A0A287VZT5 – 3-oxoacyl-[acyl-carrier-protein] synthase in Hordeum vulgare

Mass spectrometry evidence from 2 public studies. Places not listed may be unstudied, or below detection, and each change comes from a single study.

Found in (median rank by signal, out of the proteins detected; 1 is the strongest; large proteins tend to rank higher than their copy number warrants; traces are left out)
* root; no. 420 of 1900 (1 study)
* shoot; no. 450 of 1800 (1 study)
* root tip; no. 2600 of 3900 (1 study)